## 13-OxoODE

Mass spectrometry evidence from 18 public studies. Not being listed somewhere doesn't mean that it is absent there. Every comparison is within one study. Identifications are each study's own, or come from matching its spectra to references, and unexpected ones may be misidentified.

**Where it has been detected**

* blood plasma (Homo sapiens) | 6 studies
* blood serum (Mus musculus) | 3 studies
* feces (Homo sapiens) | 1 study
* cerebrospinal fluid (Homo sapiens) | 1 study
* blood serum (Homo sapiens) | 1 study
* blood (Homo sapiens) | 1 study
* liver (Macaca fascicularis) | 1 study
* blood serum (Macaca fascicularis) | 1 study
* hepatic portal vein serum (Macaca fascicularis) | 1 study
* liver (Mus musculus) | 1 study
* bone marrow-derived macrophages (Mus musculus) | 1 study
* blood plasma (Mus musculus) | 1 study
* colon (Rattus norvegicus) | 1 study
* blood plasma (Rattus norvegicus) | 1 study
* heart (Rattus norvegicus) | 1 study
* lung (Rattus norvegicus) | 1 study
* white adipose tissue (Rattus norvegicus) | 1 study

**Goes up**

* blood plasma of male F344 Pirc rats | low-dose TP-252 vs control diet | 2.2x (n=7)
* feces of female C57BL/6J mice bearing subcutaneous tumors | grain-based chow vs low-fiber purified diet, both with anti-PD-1 | 2.2x (n=6)